## Dusk versus dawn metabolites in surface plankton of the North Pacific Subtropical Gyre

Particulate material from 15 m depth in the North Pacific Subtropical Gyre was sampled every four hours over eight days. Samples taken at 18:00, after a full day of sunlight, are compared with those taken at 06:00, after the night. A targeted HILIC positive-mode panel of metabolites was measured.

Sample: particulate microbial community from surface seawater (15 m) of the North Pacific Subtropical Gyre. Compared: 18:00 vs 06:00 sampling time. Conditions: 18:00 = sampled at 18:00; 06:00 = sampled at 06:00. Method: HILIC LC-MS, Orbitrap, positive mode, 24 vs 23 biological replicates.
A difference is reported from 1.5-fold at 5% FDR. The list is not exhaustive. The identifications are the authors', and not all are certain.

Of 9 compounds tested, 2 were higher and none lower in “18:00” than in “06:00”.

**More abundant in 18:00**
Guanosine: 1.9×, 24/24 agree, q=8e-06; Cytosine: 1.6×, 20/23 agree, q=0.01.

Guanosine and cytosine are higher at dusk than at dawn; both belong to nucleotide turnover, which is expected to rise with daytime growth and RNA synthesis. Replicates are triplicate filters taken from the same cast at each time point on each of eight days, so they are not fully independent samples.